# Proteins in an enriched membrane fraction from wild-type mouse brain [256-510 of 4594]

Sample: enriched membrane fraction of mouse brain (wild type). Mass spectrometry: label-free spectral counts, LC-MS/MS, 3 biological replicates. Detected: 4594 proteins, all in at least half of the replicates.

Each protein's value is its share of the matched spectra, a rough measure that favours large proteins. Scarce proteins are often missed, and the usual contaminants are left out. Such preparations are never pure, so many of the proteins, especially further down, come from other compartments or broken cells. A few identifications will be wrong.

256. Ktn1, Kinectin: 0.068%, known location: endoplasmic reticulum
257. Pgk1, Phosphoglycerate kinase 1: 0.068%, known location: cytoplasm and cytosol
258. Snap91, Clathrin coat assembly protein AP180: 0.068%, known location: cell membrane and membrane
259. Cyc1, Cytochrome c1, heme protein, mitochondrial: 0.068%, known location: mitochondrion
260. Acat1, Acetyl-CoA acetyltransferase, mitochondrial: 0.068%, known location: mitochondrion
261. Rims1, Regulating synaptic membrane exocytosis protein 1: 0.068%, known location: cell membrane and synapse
262. Myo6, Unconventional myosin-VI: 0.068%, known location: Golgi and nucleus
263. Slc25a11, Mitochondrial 2-oxoglutarate/malate carrier protein: 0.067%, known location: mitochondrion
264. Myo1d, Unconventional myosin-Id: 0.067%, known location: cytoplasm and perikaryon
265. Prkaca, cAMP-dependent protein kinase catalytic subunit alpha: 0.067%, known location: cytoplasm and cell membrane
266. Tln2, Talin-2: 0.066%, known location: cytoplasm and cell junction
267. Rph3a, Rabphilin-3A: 0.066%, known location: cytoplasmic vesicle and secretory vesicle
268. Hspa4, Heat shock 70 kDa protein 4: 0.066%, known location: cytoplasm
269. Pkp4, Plakophilin-4: 0.066%, known location: cell junction and desmosome
270. Slc6a11, Sodium- and chloride-dependent GABA transporter 3: 0.066%, known location: cell membrane
271. Sipa1l1, Signal-induced proliferation-associated 1-like protein 1: 0.066%, known location: cytoplasm and cytoskeleton
272. Anxa6, Annexin A6: 0.065%, known location: cytoplasm and melanosome
273. Uqcrfs1, Cytochrome b-c1 complex subunit Rieske, mitochondrial: 0.065%, known location: mitochondrion
274. Acly, ATP-citrate synthase: 0.065%, known location: cytoplasm and cytosol
275. Prkar2b, cAMP-dependent protein kinase type II-beta regulatory subunit: 0.065%, known location: cytoplasm and cell membrane
276. Idh3g, Isocitrate dehydrogenase [NAD] subunit gamma 1, mitochondrial: 0.065%, known location: mitochondrion
277. Pygm, Glycogen phosphorylase, muscle form: 0.065%
278. Tenm4, Teneurin-4: 0.065%, known location: cell membrane and cell projection
279. Shank2, SH3 and multiple ankyrin repeat domains protein 2: 0.065%, known location: apical cell membrane and cytoplasm
280. Plxnb1, Plexin-B1: 0.064%, known location: cell membrane
281. Septin8, Septin-8: 0.064%, known location: cytoplasm and cytoskeleton
282. Ncam2, Neural cell adhesion molecule 2: 0.064%, known location: cell membrane
283. Itsn1, Intersectin-1: 0.064%, known location: endomembrane system and synapse
284. Hsd17b4, Peroxisomal multifunctional enzyme type 2: 0.064%, known location: peroxisome
285. Dclk1, Serine/threonine-protein kinase DCLK1: 0.064%
286. Cdc42bpb, Serine/threonine-protein kinase MRCK beta: 0.064%, known location: cytoplasm and cell membrane
287. Palm, Paralemmin-1: 0.063%, known location: cell membrane and cell projection
288. Alcam, CD166 antigen: 0.063%, known location: cell membrane and cell projection
289. Aldh1l1, Cytosolic 10-formyltetrahydrofolate dehydrogenase: 0.063%, known location: cytoplasm and cytosol
290. L1cam, Neural cell adhesion molecule L1: 0.063%, known location: cell membrane and cell projection
291. Psd3, PH and SEC7 domain-containing protein 3: 0.063%, known location: cell membrane and cell projection
292. Farp1, FERM, ARHGEF and pleckstrin domain-containing protein 1: 0.063%, known location: cell membrane and synapse
293. P4hb, Protein disulfide-isomerase: 0.063%, known location: endoplasmic reticulum and melanosome
294. Mapk1, Mitogen-activated protein kinase 1: 0.062%, known location: cytoplasm and cytoskeleton
295. Usp9x, Ubiquitin carboxyl-terminal hydrolase 9X: 0.062%, known location: cytoplasm and cytosol
296. Kcnab2, Voltage-gated potassium channel subunit beta-2: 0.062%, known location: cytoplasm and membrane
297. Mtch2, Mitochondrial carrier homolog 2: 0.062%, known location: mitochondrion
298. Cacna2d1, Voltage-dependent calcium channel subunit alpha-2/delta-1: 0.062%, known location: membrane and cell membrane
299. Slc12a2, Solute carrier family 12 member 2: 0.061%, known location: basolateral cell membrane
300. Ywhaz, 14-3-3 protein zeta/delta: 0.061%, known location: cytoplasm and melanosome
301. Ap1b1, AP-1 complex subunit beta-1: 0.061%, known location: cytoplasmic vesicle and clathrin-coated vesicle membrane
302. Cacna1a, Voltage-dependent P/Q-type calcium channel subunit alpha-1A: 0.061%, known location: cell membrane
303. Gpi, Glucose-6-phosphate isomerase: 0.061%, known location: cytoplasm and secreted
304. Adcy9, Adenylate cyclase type 9: 0.061%, known location: cell membrane
305. Lsamp, Limbic system-associated membrane protein: 0.06%, known location: cell membrane
306. Rock2, Rho-associated protein kinase 2: 0.06%, known location: cytoplasm and cell membrane
307. Iqsec1, IQ motif and SEC7 domain-containing protein 1: 0.06%, known location: cytoplasm and nucleus
308. Pacsin1, Protein kinase C and casein kinase substrate in neurons protein 1: 0.06%, known location: cytoplasm and cell projection
309. Aldh5a1, Succinate-semialdehyde dehydrogenase, mitochondrial: 0.06%, known location: mitochondrion
310. Dock9, Dedicator of cytokinesis protein 9: 0.06%, known location: endomembrane system
311. TUBB4A, Tubulin beta-4A chain: 0.059%, known location: cytoplasm and cytoskeleton
312. Dlst, Dihydrolipoyllysine-residue succinyltransferase component of 2-oxoglutarate dehydrogenase complex, mitochondrial: 0.059%, known location: mitochondrion and nucleus
313. Oxct1, Succinyl-CoA:3-ketoacid coenzyme A transferase 1, mitochondrial: 0.059%, known location: mitochondrion
314. Atp1b2, Sodium/potassium-transporting ATPase subunit beta-2: 0.059%, known location: cell membrane
315. Amph, Amphiphysin: 0.059%, known location: cytoplasmic vesicle and secretory vesicle
316. Rapgef4, Rap guanine nucleotide exchange factor 4: 0.059%, known location: cytoplasm and membrane
317. Gria3, Glutamate receptor 3: 0.059%, known location: cell membrane and postsynaptic cell membrane
318. Afg3l2, Mitochondrial inner membrane m-AAA protease component AFG3L2: 0.059%, known location: mitochondrion
319. Cadm2, Cell adhesion molecule 2: 0.059%, known location: cell membrane and synapse
320. Akap5, A-kinase anchor protein 5: 0.059%, known location: postsynaptic recycling endosome membrane and cell projection
321. Npepps, Puromycin-sensitive aminopeptidase: 0.058%, known location: cytoplasm and cytosol
322. SEPTIN3, Neuronal-specific septin-3: 0.058%, known location: cytoplasm and cytoskeleton
323. Mgst3, Glutathione S-transferase 3, mitochondrial: 0.058%, known location: mitochondrion
324. Slc8a1, Sodium/calcium exchanger 1: 0.057%, known location: cell membrane
325. Plxnb2, Plexin-B2: 0.057%, known location: cell membrane
326. Kcna1, Potassium voltage-gated channel subfamily A member 1: 0.057%, known location: cell membrane and cell projection
327. Dlg3, Disks large homolog 3: 0.057%
328. Kalrn, Kalirin: 0.057%, known location: cytoplasm and cytoskeleton
329. Arhgef2, Rho guanine nucleotide exchange factor 2: 0.056%, known location: cytoplasm and cytoskeleton
330. Mtco2, Cytochrome c oxidase subunit 2: 0.056%, known location: mitochondrion
331. Mpp2, MAGUK p55 subfamily member 2: 0.056%, known location: cell projection and dendrite
332. Ncdn, Neurochondrin: 0.056%, known location: cytoplasm and cytosol
333. Stxbp5, Syntaxin-binding protein 5: 0.056%, known location: cytoplasm and cell membrane
334. Sfxn3, Sideroflexin-3: 0.056%, known location: mitochondrion
335. Atp6v1e1, V-type proton ATPase subunit E 1: 0.056%, known location: apical cell membrane and cytoplasmic vesicle
336. Dock4, Dedicator of cytokinesis protein 4: 0.055%, known location: cell membrane and cytoplasm
337. Anks1b, Ankyrin repeat and sterile alpha motif domain-containing protein 1B: 0.055%, known location: cytoplasm and nucleus
338. Ndufa9, NADH dehydrogenase [ubiquinone] 1 alpha subcomplex subunit 9, mitochondrial: 0.055%, known location: mitochondrion
339. Dlg1, Disks large homolog 1: 0.055%, known location: cell membrane and basolateral cell membrane
340. Synpo, Synaptopodin: 0.055%, known location: cytoplasm and cytoskeleton
341. Mink1, Misshapen-like kinase 1: 0.055%, known location: cytoplasm and postsynaptic density
342. Dpp10, Inactive dipeptidyl peptidase 10: 0.054%, known location: cell membrane
343. Gabbr1, Gamma-aminobutyric acid type B receptor subunit 1: 0.054%, known location: cell membrane and postsynaptic cell membrane
344. Msn, Moesin: 0.054%, known location: cell membrane and cytoplasm
345. Cask, Peripheral plasma membrane protein CASK: 0.054%, known location: nucleus and cytoplasm
346. Actn1, Alpha-actinin-1: 0.054%, known location: cytoplasm and cytoskeleton
347. Gnaz, Guanine nucleotide-binding protein G(z) subunit alpha: 0.054%, known location: membrane
348. Kif5c, Kinesin heavy chain isoform 5C: 0.054%, known location: cytoplasm and cytoskeleton
349. Slc6a1, Sodium- and chloride-dependent GABA transporter 1: 0.054%, known location: cell membrane and presynapse
350. Phb2, Prohibitin-2: 0.054%, known location: mitochondrion and cytoplasm
351. Adgrl3, Adhesion G protein-coupled receptor L3: 0.054%, known location: cell membrane and postsynaptic cell membrane
352. Tcp1, T-complex protein 1 subunit alpha: 0.054%, known location: cytoplasm and cytosol
353. Nbea, Neurobeachin: 0.054%, known location: membrane and endomembrane system
354. Rpn1, Dolichyl-diphosphooligosaccharide--protein glycosyltransferase subunit 1: 0.053%, known location: endoplasmic reticulum
355. Snd1, Staphylococcal nuclease domain-containing protein 1: 0.053%, known location: cytoplasm and nucleus
356. Epha4, Ephrin type-A receptor 4: 0.053%, known location: cell membrane and cell projection
357. Arpc2, Actin-related protein 2/3 complex subunit 2: 0.053%, known location: cytoplasm and cytoskeleton
358. Tanc2, Protein TANC2: 0.053%, known location: cell projection and dendritic spine
359. Grin1, Glutamate receptor ionotropic, NMDA 1: 0.052%, known location: cell membrane and postsynaptic cell membrane
360. Skt, Sickle tail protein: 0.052%, known location: cytoplasm and cytoskeleton
361. Sacs, Sacsin: 0.052%, known location: cytoplasm
362. Cct2, T-complex protein 1 subunit beta: 0.052%, known location: cytoplasm
363. Hspa4l, Heat shock 70 kDa protein 4L: 0.052%, known location: cytoplasm and nucleus
364. Slc6a17, Sodium-dependent neutral amino acid transporter SLC6A17: 0.052%, known location: cytoplasmic vesicle and secretory vesicle
365. Dip2b, Disco-interacting protein 2 homolog B: 0.052%, known location: cell projection and dendrite
366. Vapa, Vesicle-associated membrane protein-associated protein A: 0.052%, known location: endoplasmic reticulum and cell membrane
367. Kif2a, Kinesin-like protein KIF2A: 0.052%, known location: cytoplasm and cytoskeleton
368. Cntn2, Contactin-2: 0.052%, known location: cell membrane
369. Lancl2, LanC-like protein 2: 0.052%, known location: nucleus and cytoplasm
370. Abhd12, Lysophosphatidylserine lipase ABHD12: 0.052%, known location: endoplasmic reticulum and mitochondrion
371. ACTR2, Actin-related protein 2: 0.051%, known location: cytoplasm and cytoskeleton
372. Tjp1, Tight junction protein 1: 0.051%, known location: cell membrane and cell junction
373. Adcy5, Adenylate cyclase type 5: 0.051%, known location: cell membrane and cell projection
374. Cacna2d2, Voltage-dependent calcium channel subunit alpha-2/delta-2: 0.051%, known location: membrane
375. Unc13a, Protein unc-13 homolog A: 0.051%, known location: cytoplasm and cell membrane
376. Clip2, CAP-Gly domain-containing linker protein 2: 0.051%, known location: cytoplasm and cytoskeleton
377. Eno2, Gamma-enolase: 0.051%, known location: cytoplasm and cell membrane
378. Prkcb, Protein kinase C beta type: 0.051%, known location: cytoplasm and nucleus
379. Plppr4, Phospholipid phosphatase-related protein type 4: 0.051%, known location: postsynaptic density membrane
380. Acaa1a, 3-ketoacyl-CoA thiolase A, peroxisomal: 0.051%, known location: peroxisome
381. MTCL3, Microtubule cross-linking factor 3: 0.05%, known location: membrane
382. Astn1, Astrotactin-1: 0.05%, known location: cell membrane and perikaryon
383. Ppia, Peptidyl-prolyl cis-trans isomerase A: 0.05%, known location: cytoplasm and secreted
384. Ptprn2, Receptor-type tyrosine-protein phosphatase N2: 0.05%, known location: cytoplasmic vesicle and secretory vesicle membrane
385. Por, NADPH--cytochrome P450 reductase: 0.05%, known location: endoplasmic reticulum
386. Atl1, Atlastin-1: 0.05%, known location: endoplasmic reticulum and Golgi
387. Emc1, ER membrane protein complex subunit 1: 0.05%, known location: endoplasmic reticulum
388. Gabbr2, Gamma-aminobutyric acid type B receptor subunit 2: 0.05%, known location: cell membrane and postsynaptic cell membrane
389. Git1, ARF GTPase-activating protein GIT1: 0.05%, known location: cytoplasm and presynapse
390. Rab3c, Ras-related protein Rab-3C: 0.049%, known location: cell membrane
391. C2cd2l, Phospholipid transfer protein C2CD2L: 0.049%, known location: endoplasmic reticulum and cell membrane
392. Adam23, Disintegrin and metalloproteinase domain-containing protein 23: 0.049%, known location: cell membrane and secreted
393. Rab2a, Ras-related protein Rab-2A: 0.049%, known location: endoplasmic reticulum and melanosome
394. Icam5, Intercellular adhesion molecule 5: 0.049%, known location: membrane
395. Lonp1, Lon protease homolog, mitochondrial: 0.049%, known location: mitochondrion
396. Sorl1, Sortilin-related receptor: 0.049%, known location: Golgi and endosome membrane
397. Slc25a22, Mitochondrial glutamate carrier 1: 0.049%, known location: mitochondrion
398. Ywhaq, 14-3-3 protein theta: 0.048%, known location: cytoplasm
399. Cap1, Adenylyl cyclase-associated protein 1: 0.048%, known location: cell membrane
400. Septin6, Septin-6: 0.048%, known location: cytoplasm and cytoskeleton
401. Pfkl, ATP-dependent 6-phosphofructokinase, liver type: 0.048%, known location: cytoplasm
402. Exoc4, Exocyst complex component 4: 0.048%, known location: midbody and midbody ring
403. RAB14, Ras-related protein Rab-14: 0.048%, known location: recycling endosome and early endosome membrane
404. Hcn2, Potassium/sodium hyperpolarization-activated cyclic nucleotide-gated channel 2: 0.048%, known location: cell membrane
405. Septin4, Septin-4: 0.048%, known location: cytoplasm and cell projection
406. Prrt2, Proline-rich transmembrane protein 2: 0.048%, known location: cell membrane and presynaptic cell membrane
407. Thy1, Thy-1 membrane glycoprotein: 0.048%, known location: cell membrane
408. Ckap4, Cytoskeleton-associated protein 4: 0.048%, known location: endoplasmic reticulum and cell membrane
409. Rpn2, Dolichyl-diphosphooligosaccharide--protein glycosyltransferase subunit 2: 0.048%, known location: endoplasmic reticulum
410. Pcyox1, Prenylcysteine oxidase 1: 0.047%, known location: lysosome
411. Nlgn2, Neuroligin-2: 0.047%, known location: cell membrane and postsynaptic cell membrane
412. Mdh1, Malate dehydrogenase, cytoplasmic: 0.047%, known location: cytoplasm and cytosol
413. Sorbs2, Sorbin and SH3 domain-containing protein 2: 0.047%, known location: cytoplasm and perinuclear region
414. Ptpra, Receptor-type tyrosine-protein phosphatase alpha: 0.047%, known location: cell membrane and cell junction
415. Alb, Albumin: 0.047%, known location: secreted
416. Usp5, Ubiquitin carboxyl-terminal hydrolase 5: 0.047%, known location: cytoplasm and stress granule
417. Mtnd5, NADH-ubiquinone oxidoreductase chain 5: 0.047%, known location: mitochondrion
418. LINGO1, Leucine-rich repeat and immunoglobulin-like domain-containing nogo receptor-interacting protein 1: 0.047%, known location: cell membrane
419. Actr3, Actin-related protein 3: 0.047%, known location: cytoplasm and cytoskeleton
420. Hsph1, Heat shock protein 105 kDa: 0.047%, known location: cytoplasm and nucleus
421. Prrt3, Proline-rich transmembrane protein 3: 0.047%, known location: membrane
422. Tln1, Talin-1: 0.047%, known location: cell projection and ruffle membrane
423. Gdap1l1, Ganglioside-induced differentiation-associated protein 1-like 1: 0.047%
424. Stip1, Stress-induced-phosphoprotein 1: 0.047%, known location: cytoplasm and nucleus
425. Grid2, Glutamate receptor ionotropic, delta-2: 0.047%, known location: postsynaptic cell membrane
426. Bdh1, D-beta-hydroxybutyrate dehydrogenase, mitochondrial: 0.047%, known location: mitochondrion
427. Lgi1, Leucine-rich glioma-inactivated protein 1: 0.046%, known location: secreted and synapse
428. Daam1, Disheveled-associated activator of morphogenesis 1: 0.046%, known location: cytoplasm and cytoskeleton
429. Tnr, Tenascin-R: 0.046%, known location: secreted and extracellular space
430. Fbxo41, F-box only protein 41: 0.046%
431. Cacna2d3, Voltage-dependent calcium channel subunit alpha-2/delta-3: 0.046%, known location: membrane
432. Scai, Protein SCAI: 0.046%, known location: membrane and nucleus
433. Slc4a1, Band 3 anion transport protein: 0.046%, known location: cell membrane and basolateral cell membrane
434. Atp6v0d1, V-type proton ATPase subunit d 1: 0.046%, known location: membrane and lysosome
435. Ctnnd1, Catenin delta-1: 0.046%, known location: cell junction and adherens junction
436. Basp1, Brain acid soluble protein 1: 0.046%, known location: cell membrane and cell projection
437. Itgav, Integrin alpha-V: 0.046%, known location: cell membrane and cell junction
438. Agap2, Arf-GAP with GTPase, ANK repeat and PH domain-containing protein 2: 0.046%, known location: cytoplasm and nucleus
439. Ppfia3, Liprin-alpha-3: 0.046%, known location: cytoplasm and cytoplasmic vesicle
440. Cyfip1, Cytoplasmic FMR1-interacting protein 1: 0.046%, known location: cytoplasm and perinuclear region
441. Ap3b2, AP-3 complex subunit beta-2: 0.046%, known location: cytoplasmic vesicle and clathrin-coated vesicle membrane
442. Gfap, Glial fibrillary acidic protein: 0.045%, known location: cytoplasm
443. Cox4i1, Cytochrome c oxidase subunit 4 isoform 1, mitochondrial: 0.045%, known location: mitochondrion
444. Arhgap21, Rho GTPase-activating protein 21: 0.045%, known location: Golgi and cell junction
445. Hadhb, Trifunctional enzyme subunit beta, mitochondrial: 0.045%, known location: mitochondrion and endoplasmic reticulum
446. Cct8, T-complex protein 1 subunit theta: 0.045%, known location: cytoplasm and cytoskeleton
447. Mtor, Serine/threonine-protein kinase mTOR: 0.045%, known location: lysosome and endoplasmic reticulum
448. Kcnma1, Calcium-activated potassium channel subunit alpha-1: 0.045%, known location: cell membrane
449. Ntrk2, BDNF/NT-3 growth factors receptor: 0.045%, known location: cell membrane and endosome membrane
450. Crmp1, Dihydropyrimidinase-related protein 1: 0.045%, known location: cytoplasm and cytoskeleton
451. Grm3, Metabotropic glutamate receptor 3: 0.045%, known location: cell membrane
452. Samm50, Sorting and assembly machinery component 50 homolog: 0.045%, known location: mitochondrion and cytoplasm
453. Add2, Beta-adducin: 0.045%, known location: cytoplasm and cytoskeleton
454. Dlgap4, Disks large-associated protein 4: 0.045%, known location: membrane
455. Grin2a, Glutamate receptor ionotropic, NMDA 2A: 0.045%, known location: cell projection and dendritic spine
456. Atp9a, Probable phospholipid-transporting ATPase IIA: 0.045%, known location: early endosome membrane and recycling endosome membrane
457. Rpl4, Large ribosomal subunit protein uL4: 0.045%, known location: cytoplasm
458. Sacm1l, Phosphatidylinositol-3-phosphatase SAC1: 0.045%, known location: endoplasmic reticulum and Golgi
459. Arhgap32, Rho GTPase-activating protein 32: 0.045%, known location: postsynaptic density and cell projection
460. Tmod2, Tropomodulin-2: 0.045%, known location: cytoplasm and cytoskeleton
461. Plxna2, Plexin-A2: 0.045%, known location: cell membrane
462. Lrrc8a, Volume-regulated anion channel subunit LRRC8A: 0.045%, known location: cell membrane and lysosome
463. Mfn2, Mitofusin-2: 0.044%, known location: mitochondrion
464. Grm5, Metabotropic glutamate receptor 5: 0.044%, known location: cell membrane
465. Slc1a4, Neutral amino acid transporter A: 0.044%, known location: membrane and melanosome
466. Cdh2, Cadherin-2: 0.044%, known location: cell membrane and sarcolemma
467. Atp6v0c, V-type proton ATPase 16 kDa proteolipid subunit c: 0.044%, known location: cytoplasmic vesicle and clathrin-coated vesicle membrane
468. Ddx3x, ATP-dependent RNA helicase DDX3X: 0.044%, known location: cell membrane and nucleus
469. Slc27a4, Long-chain fatty acid transport protein 4: 0.044%, known location: endoplasmic reticulum
470. Homer1, Homer protein homolog 1: 0.044%, known location: cytoplasm and postsynaptic density
471. Cct5, T-complex protein 1 subunit epsilon: 0.044%, known location: cytoplasm and cytoskeleton
472. Cnksr2, Connector enhancer of kinase suppressor of ras 2: 0.044%, known location: cytoplasm and membrane
473. Fmn2, Formin-2: 0.044%, known location: cytoplasm and cytoskeleton
474. Iars2, Isoleucine--tRNA ligase, mitochondrial: 0.044%, known location: mitochondrion
475. Acsl3, Fatty acid CoA ligase Acsl3: 0.044%, known location: mitochondrion and peroxisome
476. Abcd3, ATP-binding cassette sub-family D member 3: 0.044%, known location: peroxisome
477. Sfxn5, Sideroflexin-5: 0.044%, known location: mitochondrion
478. Cct7, T-complex protein 1 subunit eta: 0.044%, known location: cytoplasm
479. Cct3, T-complex protein 1 subunit gamma: 0.044%, known location: cytoplasm
480. TUBA4A, Tubulin alpha-4A chain: 0.043%, known location: cytoplasm and cytoskeleton
481. Gdi2, Rab GDP dissociation inhibitor beta: 0.043%, known location: cytoplasm and membrane
482. Pdia4, Protein disulfide-isomerase A4: 0.043%, known location: endoplasmic reticulum and melanosome
483. Gstm1, Glutathione S-transferase Mu 1: 0.043%, known location: cytoplasm
484. RHOA, Transforming protein RhoA: 0.043%, known location: cell membrane and cytoplasm
485. Kcnj10, ATP-sensitive inward rectifier potassium channel 10: 0.043%, known location: membrane and basolateral cell membrane
486. Phb1, Prohibitin 1: 0.043%, known location: mitochondrion and nucleus
487. Clasp1, CLIP-associating protein 1: 0.043%, known location: cytoplasm and cytoskeleton
488. Flot2, Flotillin-2: 0.043%, known location: cell membrane and membrane
489. Oxr1, Oxidation resistance protein 1: 0.043%, known location: mitochondrion and nucleus
490. Tjp2, Tight junction protein 2: 0.043%, known location: cell junction and adherens junction
491. CAMK2D, Calcium/calmodulin-dependent protein kinase type II subunit delta: 0.043%, known location: cell membrane and sarcolemma
492. Rapgef2, Rap guanine nucleotide exchange factor 2: 0.043%, known location: cytoplasm and perinuclear region
493. Sh3gl2, Endophilin-A1: 0.043%, known location: cytoplasm and membrane
494. Pip5k1c, Phosphatidylinositol 4-phosphate 5-kinase type-1 gamma: 0.043%, known location: cell membrane and endomembrane system
495. Mog, Myelin-oligodendrocyte glycoprotein: 0.042%, known location: membrane
496. Rpl7, Large ribosomal subunit protein uL30: 0.042%, known location: cytoplasm
497. Rpl3, Large ribosomal subunit protein uL3: 0.042%, known location: nucleus and nucleolus
498. YWHAG, 14-3-3 protein gamma: 0.042%, known location: cytoplasm and cytosol
499. Gphn, Gephyrin: 0.042%, known location: postsynaptic cell membrane and cell membrane
500. Vps13a, Intermembrane lipid transfer protein VPS13A: 0.042%, known location: mitochondrion and endoplasmic reticulum
501. Cacna1b, Voltage-dependent N-type calcium channel subunit alpha-1B: 0.042%, known location: membrane
502. Plxnc1, Plexin-C1: 0.042%, known location: membrane
503. Syt7, Synaptotagmin-7: 0.041%, known location: cell membrane and presynaptic cell membrane
504. VSNL1, Visinin-like protein 1: 0.041%
505. Cct4, T-complex protein 1 subunit delta: 0.041%, known location: cytoplasm and melanosome
506. Tkt, Transketolase: 0.041%
507. Etfdh, Electron transfer flavoprotein-ubiquinone oxidoreductase, mitochondrial: 0.041%, known location: mitochondrion
508. Clptm1, Putative lipid scramblase CLPTM1: 0.041%, known location: membrane
509. Wdr1, WD repeat-containing protein 1: 0.041%, known location: cytoplasm and cytoskeleton
510. Chl1, Neural cell adhesion molecule L1-like protein: 0.041%, known location: cell membrane and secreted